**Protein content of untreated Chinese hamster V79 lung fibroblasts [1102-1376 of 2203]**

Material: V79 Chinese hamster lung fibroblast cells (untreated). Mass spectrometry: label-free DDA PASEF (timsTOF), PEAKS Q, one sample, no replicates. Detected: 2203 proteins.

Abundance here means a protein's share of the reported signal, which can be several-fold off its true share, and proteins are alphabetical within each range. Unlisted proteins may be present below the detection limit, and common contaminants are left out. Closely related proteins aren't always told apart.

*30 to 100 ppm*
ATP synthase membrane subunit DAPIT, mitochondrial (Atp5mk) [A0A3L7HY44]; Calmodulin 1 (Calm1) [A0A061HUH1]; Cyclin-dependent kinase 2 (CDK2L) (CDK2) [O55077]; Cysteine protease (CgPICR_000629) [A0A3L7IEM0]; TIP41-like protein (CgPICR_000749) [A0A3L7HK70]; CgPICR_001158 [A0A3L7HFE4]; Sorting nexin (CgPICR_001358) [A0A3L7HEA7]; MYEF2 (CgPICR_001495) [A0A3L7HEJ1]; CgPICR_001496 [A0A3L7HEP2]; ER membrane protein complex subunit 7 (CgPICR_001633) [G3HIH0]; NAA50 (CgPICR_002020) [A0A3L7HT88]; RNA helicase (CgPICR_002164) [A0A3L7HRC6]; DNAJB11 (CgPICR_002170) [A0A3L7HTN7]; CgPICR_002599 [A0A3L7IHU0]; CgPICR_002738 [A0A3L7I543]; Calpain inhibitor (CgPICR_003012) [A0A3L7I618]; ERAP1 (CgPICR_003013) [A0A3L7I5X6]; PTBP3 (CgPICR_003021) [A0A3L7I2U5]; Nucleolar protein 6 (CgPICR_003190) [A0A3L7I3B8]; Notchless protein homolog 1 (CgPICR_003425) [A0A3L7GLK0]; CgPICR_003573 [A0A3L7GMB3]; Modulator of non-genomic activity of estrogen receptor (CgPICR_003636) [A0A3L7GMB0]; CgPICR_003759 [A0A3L7GPK3]; AMP deaminase (CgPICR_003992) [A0A061IPJ2]; Calponin (CgPICR_004056) [A0A3L7IED2]; GCS light chain (CgPICR_004062) [A0A3L7ICQ4]; La ribonucleoprotein domain family member 7 (CgPICR_004084) [A0A061IM88]; CgPICR_004261 [A0A3L7IN25]; CgPICR_004283 [A0A3L7IN56]; CgPICR_004437 [A0A3L7IQW0].
CgPICR_004630 [A0A3L7HH94]; Polynucleotide phosphorylase 1 (CgPICR_004939) [A0A3L7IMA9]; E3 ubiquitin-protein ligase (CgPICR_005199) [A0A3L7HT96]; CgPICR_005290 [A0A3L7I1Z8]; Dolichyl-diphosphooligosaccharide--protein glycotransferase (CgPICR_005829) [A0A3L7HUF4]; TCEA1 (CgPICR_006150) [A0A3L7I9H6]; CgPICR_006321 [A0A3L7GWW1]; Glucose transporter type 1 erythrocyte/brain (CgPICR_006986) [A0A3L7I7X8]; CAAX prenyl protease (CgPICR_007020) [A0A3L7I7U7]; THRAP3 (CgPICR_007088) [A0A3L7I816]; CgPICR_007197 [A0A3L7I8C2]; Wiskott-Aldrich syndrome protein family member (CgPICR_007206) [A0A3L7I8D1]; CgPICR_007324 [A0A3L7I8P9]; CgPICR_007326 [A0A3L7I8R1]; Cathepsin B (CgPICR_007531) [A0A3L7GQU0]; Paraspeckle component 1 (CgPICR_007579) [A0A3L7GSM2]; CgPICR_007646 [A0A3L7GS62]; CgPICR_007723 [A0A3L7I0N6]; Chondroitin sulfate proteoglycan 6 (CgPICR_007734) [A0A3L7HXY3]; CgPICR_008031 [A0A3L7H2X3]; ADP-ribosylation factor 6 (CgPICR_008218) [G3IMU0]; CgPICR_008314 [A0A3L7HIW9]; UDP-glucose 6-dehydrogenase (CgPICR_008446) [A0A3L7ILI2]; LDLR chaperone MESD (CgPICR_008585) [G3I9P1]; Chloride channel nucleotide sensitive 1A (CgPICR_008669) [A0A3L7HXE0]; NOL1/NOP2/Sun domain family member 2 (CgPICR_008868) [A0A3L7I7C7]; CgPICR_009417 [A0A3L7HVS7]; Splicing factor 1 (CgPICR_009457) [A0A3L7HVX2]; PPP6R3 (CgPICR_009588) [A0A3L7HWX8]; CgPICR_009749 [A0A3L7HWP4].
Calcium-activated neutral proteinase 2 (CgPICR_010116) [A0A3L7HI96]; Pyrroline-5-carboxylate reductase (CgPICR_010135) [G3HV63]; CgPICR_010268 [A0A3L7HX48]; CgPICR_010501 [A0A3L7HAH5]; Complex I-PDSW (CgPICR_010524) [G3HBP7]; Methionine adenosyltransferase 2 subunit beta (CgPICR_010644) [A0A3L7HD54]; CgPICR_010832 [A0A3L7I7Q2]; CgPICR_010979 [A0A3L7H364]; CCA tRNA nucleotidyltransferase 1 (CgPICR_011286) [A0A061HVY7]; ER membrane protein complex subunit 3 (CgPICR_011326) [G3GX34]; CgPICR_011884 [A0A3L7I560]; CgPICR_011921 [A0A3L7H9Q5]; RNA helicase (CgPICR_011969) [A0A3L7H9U0]; UBE2O (CgPICR_012017) [A0A3L7H9Y4]; CgPICR_012055 [A0A3L7HA97]; CgPICR_012508 [A0A3L7HDN4]; Ribosome production factor 2 homolog (CgPICR_012588) [A0A3L7I4N2]; F-actin monooxygenase (CgPICR_012604) [A0A3L7I784]; CXXC motif containing zinc binding protein (CgPICR_012677) [A0A3L7I411]; Fatty acid amide hydrolase (CgPICR_012745) [A0A3L7I477]; WD repeat-containing protein 18 (CgPICR_013088) [A0A3L7HIL9]; GMPPB (CgPICR_013282) [A0A3L7HRH1]; EPM2A-interacting protein 1 (CgPICR_013366) [G3HTA6]; Secretory carrier-associated membrane protein (CgPICR_013538) [A0A3L7IGZ6]; CgPICR_013541 [A0A3L7IGG7]; Dynactin subunit 1 (CgPICR_013767) [A0A3L7H722]; CgPICR_013873 [A0A3L7IFS4]; CgPICR_014177 [A0A3L7I3S3]; Dynein light intermediate chain (CgPICR_014596) [A0A3L7HQ77]; CgPICR_014780 [A0A3L7H6U5].
Protein HGH1 homolog (CgPICR_014932) [A0A3L7I2W2]; CgPICR_015033 [A0A3L7I542]; Serine/threonine-protein phosphatase (CgPICR_015351) [A0A3L7HC66]; NADH dehydrogenase [ubiquinone] 1 alpha subcomplex subunit 8 (CgPICR_015397) [G3IBT8]; CgPICR_015455 [A0A3L7HCH2]; CgPICR_015507 [A0A3L7GNW7]; CgPICR_015517 [A0A3L7GNX9]; RNA helicase (CgPICR_015624) [A0A3L7H6N4]; CgPICR_016044 [A0A3L7IEP1]; Complex I-B16.6 (CgPICR_016145) [A0A3L7IE08]; Fructose-bisphosphate aldolase (CgPICR_016294) [G3I3X4]; CgPICR_016624 [A0A3L7HMJ2]; RNA helicase (CgPICR_016819) [A0A3L7H8Y4]; Coiled-coil domain-containing protein 47 (CgPICR_016820) [A0A3L7H8T9]; CgPICR_017027 [A0A3L7IF96]; Ribosome maturation protein SBDS (CgPICR_017224) [A0A061I714]; Coronin (CgPICR_017523) [A0A3L7HC28]; CgPICR_017893 [A0A3L7I9X9]; K(+) channel subunit beta-1 (CgPICR_017936) [A0A3L7IAN1]; CgPICR_017978 [A0A3L7HGQ4]; CgPICR_018102 [A0A3L7I1H3]; CDC5L (CgPICR_018157) [A0A3L7IN06]; CD2AP (CgPICR_018175) [A0A3L7IN22]; AP-3 complex subunit mu-1 (CgPICR_018323) [Q6V9Y0]; ARHGEF1 (CgPICR_018549) [A0A3L7H5T8]; CgPICR_018558 [A0A3L7H5K7]; CgPICR_018602 [A0A3L7H5Q4]; CgPICR_018797 [A0A3L7HDM1]; VPS26A (CgPICR_018876) [A0A3L7IM10]; USO1 (CgPICR_018953) [A0A3L7ILX4].
CHORDC1 (CgPICR_019216) [A0A3L7HW50]; CgPICR_019601 [A0A3L7ILK2]; CgPICR_020010 [A0A3L7HKZ1]; Structural maintenance of chromosomes protein (CgPICR_020223) [A0A3L7H5A1]; CgPICR_020607 [A0A3L7I242]; 60S ribosomal protein L28 (CgPICR_020654) [A0A061HU34]; Ubiquitin-like protein 4A (CgPICR_020934) [A0A3L7H3G8]; CgPICR_020994 [A0A3L7IK87]; DNA ligase (CgPICR_021523) [A0A3L7H6S1]; Cystatin-B (Cstb) [G3IKQ6]; Eukaryotic translation elongation factor 1 epsilon-1 (EEF1E1) [P70102]; 3'-5' exoribonuclease 1 (Eri1) [A0A3L7IIX3]; Golgi apparatus protein 1 (GLG1) [Q9Z1E9]; Guanine nucleotide-binding protein G(s) subunit alpha (Gnas) [A0A3L7HGS3]; DNA-directed RNA polymerase subunit beta (H671_1g1054) [A0A061IQG9]; Calcyclin (H671_1g1493) [A0A061IQJ9]; 60S ribosomal protein L7-like 1 (H671_1g1505) [G3HR61]; Drebrin-like protein isoform 1 (H671_1g1705) [A0A061IR35]; Pyridoxal-dependent decarboxylase domain-containing protein 1 (H671_1g2072) [A0A061IPF9]; Putative E3 ubiquitin-protein ligase HERC4 isoform 1 (H671_1g2426) [A0A061IJL2]; NAD-dependent deacetylase sirtuin-1-like protein (H671_1g2427) [A0A061IN20]; Microtubule-associated protein 1S (H671_1g2639) [A0A061IMC6]; Helicase SKI2W-like protein (H671_1g2771) [A0A061III9]; Polynucleotide phosphorylase 1 (H671_1g2803) [A0A061IN38]; AMP deaminase (H671_1g2856) [A0A061IID6]; Putative pseudouridylate synthase 7 isoform 1 (H671_1g3069) [A0A061IHN6]; Histone H2A (H671_1g3099) [A0A061IIJ6]; Serine/threonine-protein kinase SRPK1-like protein (H671_1g3259) [A0A061IH56]; 26S protease regulatory subunit 6B-like protein (H671_20884) [A0A061HYZ9]; Nucleoporin Nup43-like isoform 2 (H671_2g5639) [A0A061IIZ7].
LanC-like protein 1 (H671_2g5664) [A0A061IF87]; Regulator of differentiation 1-like protein (H671_2g5761) [A0A061IID7]; Integrin alpha-5 (H671_2g5979) [A0A061IJ01]; NADH dehydrogenase [ubiquinone] flavoprotein 2 mitochondrial (H671_2g6905) [A0A061IGZ4]; Putative dnaJ subfamily A member 2-like protein (H671_3g10404) [A0A061IAJ4]; Elongation factor Tu GTP-binding domain-containing protein 1 (H671_3g8635) [A0A061IG12]; Signal peptidase complex catalytic subunit SEC11 (H671_3g8646) [A0A061IBG6]; AFG3-like protein 1 (H671_3g8729) [A0A061IEV7]; Transmembrane emp24 domain-containing protein 9 (H671_3g8824) [A0A061IAS2]; Signal transducing adapter molecule 1 (H671_3g8871) [A0A061IF59]; FAS-associated factor 2 (H671_3g9068) [A0A061IDM4]; Tumor susceptibility protein (H671_3g9447) [A0A061I931]; p21-activated protein kinase-interacting protein 1 (H671_3g9564) [G3HST8]; Heterogeneous nuclear ribonucleoprotein U-like protein 2 (H671_3g9649) [A0A061I8K6]; Heat-and acid-stable phosphoprotein (H671_4g11474) [A0A061I927]; Protein-tyrosine-phosphatase (H671_4g11808) [A0A061IB45]; 39S ribosomal protein L39 (H671_4g12028) [A0A061I599]; Cullin-5-like isoform 2 (H671_4g12082) [A0A061IAE3]; Interleukin enhancer-binding factor 3-like protein (H671_4g12318) [A0A061I9S0]; Pre-mRNA-splicing factor SYF1-like protein (H671_4g12597) [A0A061I6B4]; Coproporphyrinogen oxidase (H671_4g12806) [A0A061I6N6]; U2 snRNP-associated SURP motif-containing protein (H671_4g13052) [A0A061I1F7]; DNA/RNA helicase DEAD/DEAH box type containing protein (H671_4g13156) [A0A061I2H3]; Kinesin-like protein KIF15 (H671_4g13212) [A0A061I2E3]; Laminin subunit beta-1 (H671_5g13632) [A0A061I094]; Bromodomain adjacent to zinc finger domain protein 1A (H671_5g14938) [A0A061I2D1]; Calcium-activated neutral proteinase 2 (H671_5g15004) [A0A061I368]; AP-3 complex subunit delta (H671_5g15014) [A0A061I288]; Sec1 family domain-containing protein 1 (H671_5g15095) [A0A061HZP2]; Nck-associated protein 1 (H671_6g15449) [A0A061I1U1].
RNA-binding protein with serine-rich domain 1 (H671_7g18411) [A0A061HWI7]; Methionine adenosyltransferase 2 subunit beta (H671_7g18570) [A0A061I2T0]; TATA-binding protein-associated factor 2N-like protein (H671_7g18643) [A0A061I2P9]; Coronin (H671_7g18649) [A0A061HW82]; Ubiquitin carboxyl-terminal hydrolase 7 (H671_7g18767) [A0A061I0A8]; Histone-binding protein RBBP7-like protein (H671_xg20098) [A0A061HY56]; Ras-related GTP-binding protein (H671_xg20293) [A0A061HUP3]; Acyl-coenzyme A thioesterase 9 (H671_xg20731) [A0A061HU40]; Serine protease HTRA2, mitochondrial (Htra2) [G3I7U9]; Beta'-coat protein (I79_000735) [G3GSW3]; Na(+)/H(+) exchange regulatory cofactor NHE-RF (I79_000956) [G3GTH2]; 39S ribosomal protein L37 mitochondrial (I79_001002) [G3GTL7]; Zinc finger protein 207 (I79_001063) [G3GTS4]; Nuclear pore complex protein Nup153 (I79_001320) [G3GUG1]; Metavinculin (I79_002180) [G3GWQ1]; COP9 signalosome complex subunit 1 (I79_002425) [G3GXD5]; Regulation of nuclear pre-mRNA domain-containing protein 1B (I79_002629) [G3GXY4]; Transmembrane protein 107 (I79_002719) [G3GY55]; Nuclear pore complex protein Nup88 (I79_002808) [G3GYD3]; Transportin-3 (I79_003133) [G3GZ54]; U5 small nuclear ribonucleoprotein 200 kDa helicase (I79_003485) [G3H037]; Autophagy-related protein 3 (I79_003524) [G3H088]; DnaJ-like subfamily C member 8 (I79_004193) [G3H1Z4]; Nuclear inhibitor of protein phosphatase 1 (I79_004203) [G3H203]; TPR_REGION domain-containing protein (I79_004254) [G3H283]; Voltage-dependent anion-selective channel protein 1 (I79_004334) [G3H2C6]; Neural cell adhesion molecule 1 (I79_004399) [G3H2I6]; tRNA-nucleotidyltransferase 1 mitochondrial (I79_004645) [G3H337]; Aminopeptidase B (I79_004826) [G3H3H9]; Cysteine protease (I79_005321) [G3H4V8].
Dynein light intermediate chain (I79_005807) [G3H656]; Arylacetamide deacetylase-like 1 (I79_005931) [G3H6H1]; Vacuolar protein sorting-associated protein 26A (I79_006057) [G3H6T8]; Structural maintenance of chromosomes protein (I79_006435) [G3H7U2]; Ubiquitin carboxyl-terminal hydrolase (I79_006661) [G3H8G1]; NAD-dependent deacetylase sirtuin-1 (I79_007357) [G3HAB1]; Heme-binding protein 1 (I79_007657) [G3HB42]; Phosphoglycolate phosphatase (I79_007975) [G3HBR6]; 28S ribosomal protein S29 mitochondrial (I79_007984) [G3HC35]; Single-stranded DNA-binding protein mitochondrial (I79_009748) [G3HGL0]; Coiled-coil-helix-coiled-coil-helix domain-containing protein 3 mitochondrial (I79_009918) [G3HH22]; Leucyl-tRNA synthetase (I79_010043) [G3HHE3]; 28S ribosomal protein S27 mitochondrial (I79_010565) [G3HIT8]; Histone-binding protein RBBP7 (I79_011156) [G3HKD6]; Serine/threonine-protein kinase Nek7 (I79_011769) [G3HM24]; GA-binding protein alpha chain (I79_011929) [G3HMG5]; RNA-binding protein 25 (I79_012288) [G3HNF0]; Aspartyl/asparaginyl beta-hydroxylase (I79_012811) [G3HPU1]; Arfaptin-1 (I79_012999) [G3HQA3]; Abl interactor 1 (I79_014053) [G3HT41]; Glyoxalase domain-containing protein 4 (I79_014194) [G3HTG9]; Active breakpoint cluster region-related protein (I79_014198) [G3HTH3]; Squamous cell carcinoma antigen recognized by T-cells 3 (I79_014984) [G3HVJ5]; DnaJ-like subfamily B member 11 (I79_016100) [G3HYG7]; Succinyl-CoA ligase (I79_016345) [G3HZ50]; Proteasome assembly chaperone 1 (I79_016730) [G3I054]; RNA-binding protein with serine-rich domain 1 (I79_017721) [G3I2S7]; Lysine--tRNA ligase (I79_018416) [G3I4N3]; Serine/threonine-protein phosphatase 6 regulatory subunit 3 (I79_018657) [G3I5B3]; Chloride channel nucleotide sensitive 1A (I79_018685) [G3I5E0].
26S protease regulatory subunit S10B (I79_019105) [G3I6I1]; AMP deaminase (I79_019384) [G3I798]; FIP1-like 1 protein (I79_019581) [G3I7T3]; TATA-binding protein-associated factor 2N (I79_019776) [G3I8B3]; PERQ amino acid-rich with GYF domain-containing protein 2 (I79_020264) [G3I9L4]; Nucleoporin 50 kDa (I79_021241) [G3IC53]; Cullin-3 (I79_021472) [G3ICS3]; Methyltransferase-like protein 11A (I79_022633) [G3IFV9]; LAS1-like protein (I79_023020) [G3IGU3]; Protein CTLA-2-beta (I79_023037) [G3IGW0]; Cleavage and polyadenylation specificity factor subunit 3 (I79_023270) [G3IHI0]; Heterogeneous nuclear ribonucleoprotein U-like protein 2 (I79_023494) [G3II33]; Calmodulin (I79_024941) [G3IM13]; Nucleolar protein 9 (I79_025138) [G3IMJ8]; UDP-glucose 6-dehydrogenase (I79_025636) [G3INU6]; U3 small nucleolar ribonucleoprotein protein IMP3 (Imp3) [G3H0E6]; Integrin alpha-3 (ITGA3) [P17852]; Lysine--tRNA ligase (KARS1) [P37879]; Hsp70-binding protein 1 (LOC113837251) [A0A3L7H5B7]; Actin-related protein 2 (LOC118237649) [A0A3L7H3D4]; Large ribosomal subunit protein mL37 (Mrpl37) [A0A3L7I6M7]; Negative elongation factor A isoform X2 (Nelfa) [A0A3L7INL4]; Nuclear pore complex protein Nup50 (Nup50) [A0A3L7IAH2]; SMEK homolog 1 (Ppp4r3a) [A0A3L7HHD1]; Protein PRRC1 (Prrc1) [A0A3L7I6J0]; MHC class I antigen Hm1-C5 (Q8MHC1); MHC class I antigen Hm1-C1 (Q8MHC5); Queuine tRNA-ribosyltransferase accessory subunit 2 (QTRT2) [A0A3L7HQV2]; RNA-binding protein with serine-rich domain 1 (Rnps1) [F7J0L1]; 60S ribosomal protein L32 (Rpl32) [A0A3L7H9B1].
Ribonuclease P 40 subunit (Rpp40) [G3GZ25]; U3 small nucleolar RNA-interacting protein 2 (Rrp9) [G3H897]; Signal recognition particle 54 kDa protein (SRP54) [A0A061HYP8]; Succinate--CoA ligase (SUCLA2) [A0A3L7GQL3]; Translin (TSN) [P97891].